# NADH-quinone oxidoreductase subunit I (nuoI), Flavobacterium johnsoniae

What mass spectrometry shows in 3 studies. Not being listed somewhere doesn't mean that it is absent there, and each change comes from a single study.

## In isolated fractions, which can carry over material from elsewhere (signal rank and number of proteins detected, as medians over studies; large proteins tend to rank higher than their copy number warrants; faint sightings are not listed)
- cultured cells, membranes  rank 150 of 1700 (2 studies, 130 to 170)
- cultured cells, outer membrane  rank 420 of 1800 (1 study)
- cultured cells, soluble fraction  rank 550 of 2400 (1 study)